LOC_Os10g23120 – NAD(P)H-hydrate epimerase in Oryza sativa

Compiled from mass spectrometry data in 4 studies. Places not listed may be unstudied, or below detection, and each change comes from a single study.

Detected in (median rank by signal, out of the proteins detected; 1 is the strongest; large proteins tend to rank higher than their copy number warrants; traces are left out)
- leaf (Oryza sativa with Magnaporthe oryzae) [no. 180 of 2300 (1 study)]
- leaf [no. 890 of 4500 (2 studies, 370 to 1400)]
- anther [no. 910 of 1700 (1 study)]
- shoot [no. 1700 of 4300 (1 study)]
- shoot (Oryza sativa with Rhizoctonia solani) [no. 1800 of 4300 (1 study)]